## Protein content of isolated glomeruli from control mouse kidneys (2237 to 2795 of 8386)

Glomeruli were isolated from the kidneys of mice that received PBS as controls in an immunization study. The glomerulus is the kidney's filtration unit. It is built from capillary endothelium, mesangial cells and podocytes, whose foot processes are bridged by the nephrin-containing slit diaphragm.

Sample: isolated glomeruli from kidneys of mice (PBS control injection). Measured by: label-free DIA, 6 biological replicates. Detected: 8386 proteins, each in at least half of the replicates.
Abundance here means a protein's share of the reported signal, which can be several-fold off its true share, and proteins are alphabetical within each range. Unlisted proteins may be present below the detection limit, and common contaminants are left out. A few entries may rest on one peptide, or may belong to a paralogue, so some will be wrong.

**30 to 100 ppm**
- Aak1
- Aars1
- Abcb10
- Abce1
- Abi2
- Acot8
- Acp2
- Acss3
- Actl6a
- Adgrf5
- Adgrg1
- Adgrl2
- Adnp
- Adss2
- Afap1
- Ago1
- Ago2
- Ago3
- Ahcyl1
- Ahsa1
- Akap8
- Akr1c18
- Akr1c21
- Akt1s1
- Aldoart2
- Anp32e
- Aoc1
- Apbb2
- Apeh
- Apip
- Apoc3
- Appl1
- Arf1
- Arfgap2
- Arhgap17
- Arhgap21
- Arhgef1
- Arhgef2
- Arl6ip1
- Arln
- Armc1
- Armc10
- Armh1
- Arrb1
- Aspdh
- Atad2b
- Atf1
- Atic
- Atp11c
- Atp13a1
- Atp1a4
- Atp6v1g3
- Atp7a
- Aup1
- Bad
- Bcl7b
- Bola1
- Bola3
- Bpifa2
- Brd4
- Bst1
- Capg
- Capn1
- Cbx5
- Ccdc22
- Ccdc6
- Cd5l
- Cd82
- Cdhr2
- Cdkn1c
- Cdv3
- Cep170b
- Cfb
- Chil3
- Cirbp
- Ckm
- Clip2
- Cluh
- Cmc1
- Cmpk2
- Cnbp
- Cnn2
- Cnot1
- Cog5
- Commd3
- Comtd1
- Cope
- Cops6
- Coro7
- Cox7a1
- Cpsf1
- Cpsf6
- Creld1
- Crk
- Crkl
- Crocc
- Csnk1d
- Csnk1g3
- Csnk2a2
- Ctdsp1
- Ctps2
- Cttnbp2
- Cuta
- Cutc
- Cux1
- Cwc15
- Cxcl12
- Cyp27a1
- Czib
- Ddx19a
- Ddx50
- Ddx54
- Dhrs7b
- Dkc1
- Dnajb6
- Dnajc8
- Dnph1
- Dock1
- Dock6
- Dock7
- Dpf2
- Dpy30
- Drosha
- Dtna
- Dus3l
- Dut
- Dynll1
- Edc4
- Eefsec
- Efhd1
- Egfr
- Ehbp1
- Eif3d
- Eif3h
- Eif3j1
- Eif3k
- Eif3l
- Eif4g2
- Eif4g3
- Elof1
- Emb
- Emc10
- Eml1
- Eml2
- Enpp4
- Epb41l1
- Epn1
- Eps8
- Ero1a
- Etfrf1
- Exoc7
- Exoc8
- Fam50a
- Fam98a
- Fbln7
- Fgd5
- Fgf1
- Fhod1
- Fis1
- Fkbp15
- Flii
- Fmo5
- Fmr1
- Foxk1
- Frg1
- Frmd8
- G3bp2
- Galc
- Galns
- Galnt2
- Gatad2b
- Gatc
- Gemin5
- Gfm2
- Gk
- Glyr1
- Gm7694
- Gna13
- Gnai1
- Gng5
- Gorasp2
- Gosr2
- Gspt1
- Gsta3
- Hars1
- Hdgfl2
- Hgs
- Hmgb2
- Hmgn1
- Hp
- Hprt1
- Hspa4l
- Hsph1
- Hykk
- Ifitm3
- Igfbp6
- Igkc
- Igkv10-96
- Igkv5-39
- Igkv6-23
- Igsf8
- Il6st
- Impa1
- Insr
- Isg15
- Itch
- Itga2
- Itsn1
- Ivns1abp
- Lactb
- Lamtor1
- Lamtor2
- Lgals3
- Lias
- Limd1
- Llgl2
- Lrch1
- Lrrc1
- Lrrc47
- Lsm4
- Lsm5
- Lsr
- Ltf
- Lum
- Ly6a
- Lyn
- Maip1
- Mak16
- Man2b2
- Map1s
- Map2k4
- Mapk3
- Mapre2
- Mat2b
- Mbl2
- Mcam
- Mcat
- Mcfd2
- Mcts1
- Mdm1
- Mff
- Mfn2
- MGI:1919494
- MGI:1925941
- Mgll
- Mia3
- Micu2
- Mmab
- Mmgt1
- Mpp7
- Mrpl19
- Mrpl3
- Mrpl39
- Mrpl40
- Mrpl50
- Mrpl54
- Mrps11
- Mrps18b
- Mrps2
- Mrps33
- Mrps7
- Mtcp1
- Mtrex
- Mtss1
- Mtx2
- Mug1
- Myg1
- Myh14
- Myo5b
- Nap1l1
- Nap1l4
- Napg
- Naprt
- Nat10
- Ndrg3
- Necap2
- Nek9
- Nenf
- Nfia
- Niban2
- Nifk
- Nmnat1
- Nolc1
- Nop2
- Nos1ap
- Npepps
- Npr3
- Nsdhl
- Nubpl
- Nudc
- Nudt21
- Nup35
- Nup50
- Nup88
- Ogt
- Osbp
- Oxa1l
- Oxsm
- P33monox
- P3h2
- Pacsin3
- Pafah1b1
- Pag1
- Pard3
- Pard6g
- Pbxip1
- Pcdh1
- Pcyox1
- Pdia5
- Pex5
- Pf4
- Pfdn2
- Pfkm
- Phactr4
- Pik3c2a
- Pin1
- Pitpnb
- Pkd2
- Plekha5
- Plekha6
- Plekhg3
- Plod3
- Plp2
- Plscr3
- Plxnd1
- Pml
- Pnn
- Pnpla8
- Pnpt1
- Poglut1
- Polr2a
- Polr2e
- Pon2
- Pon3
- Ppih
- Ppox
- Ppp1cb
- Ppp1r7
- Ppp2r1b
- Ppp5c
- Prkaa2
- Prkra
- Prpf4
- Prps1
- Prrc2a
- Prrc2c
- Psmd2
- Psme2
- Ptbp2
- Ptcd3
- Ptk2b
- Ptpn11
- Ptpn21
- Ptpra
- Pvalb
- Pycr3
- Pzp
- Q6PIU9, Uncharacterized protein FLJ45252 homolog
- Rab11fip3
- Rab15
- Rab31
- Rab3a
- Rab3b
- Rab4b
- Rab9a
- Rangap1
- Rap2a
- Rapgef3
- Rassf8
- Raver1
- Rbbp9
- Rbm10
- Rbm17
- Reps1
- Rnf2
- Rock2
- Rpl22l1
- Rprd1a
- Rsl1d1
- Rufy1
- S100a6
- Safb2
- Sbds
- Scamp3
- Scamp4
- Sdf4
- Sdhaf1
- Sec16a
- Selenom
- Sema3g
- Sephs1
- Septin4
- Septin8
- Serpina1b
- Sf3a2
- Sf3b5
- Sfxn2
- Sh3bgrl2
- Sh3gl1
- Sh3glb1
- Sirpa
- Slc12a9
- Slc16a2
- Slc22a8
- Slc25a22
- Slc25a36
- Slc25a42
- Slc27a4
- Slc30a9
- Slc44a4
- Slc7a7
- Slc8a1
- Slco2a1
- Smarca2
- Smarcal1
- Smarcb1
- Smarcd2
- Snrnp40
- Snrpb2
- Spp2
- Sptlc1
- Srp72
- Srpk2
- Srpra
- Stim1
- Stmn2
- Strip1
- Strn
- Strn3
- Stt3a
- Stx5
- Sub1
- Sumo1
- Sun1
- Surf1
- Svil
- Svip
- Syne1
- Tagln
- Tbcb
- Tbl2
- Tes
- Tfg
- Thbd
- Thoc7
- Timm22
- Timm29
- Tm9sf3
- Tm9sf4
- Tmem160
- Tmem176b
- Tmem214
- Tmem43
- Tmsb10
- Tmx1
- Tmx4
- Tp53bp2
- Tpcn1
- Tra2a
- Trim25
- Trim3
- Trim42
- Trim56
- Trip10
- Trmt10c
- Tspan5
- Tulp4
- Twf2
- Txnrd1
- Txnrd2
- Ubac2
- Ube2m
- Ube2v2
- Uck1
- Ufc1
- Ufm1
- Uqcc1
- Uqcc2
- Usp2
- Usp6nl
- Vars1
- Vkorc1l1
- Vps11
- Vps13c
- Vps28
- Vps29
- Vps36
- Vps45
- Vti1b
- Vwf
- Wars1
- Washc1
- Wdr20
- Wdr5
- Wt1
- Wwp1
- Wwp2
- Zc3h4
- Zc3hav1
- Znf512

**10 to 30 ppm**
- Abi3
- Acp5
- Anks1a
- Ap1s1
- Arl6
- Asap2
- Atl3
- Bop1
- Bud31
- C1qb
- Ccdc47
- Ces2e
- Chd3
- Colgalt2
- D17h6s53e
- Dock4
- Dpp7
- Eif1
- Ep400
- Gaa
- Gars1
- Gatd1
- Gmps
- Hsd3b2
- Hyal2
- Ifi203
- Kdr
- Lrch4
- Luc7l
- MGI:1913701
- Mindy1
- Nt5c3a
- P4ha1
- Pdcd5
- Pds5b
- Pfdn1
- Phpt1
- Plbd2
- Ppie
- Prpsap1
- Psmb10
- Ptf1a
- Rab3gap1
- Rraga
- Saa1
- Sdf2l1
- Serpinf1
- Slc5a12
- Snx18
- Snx4
- Supt5h
- Syne2
- Tbc1d10b
- Wdr48
- Xpo1
- Ylpm1
- Zbtb20
- Zc3h18
- Znf638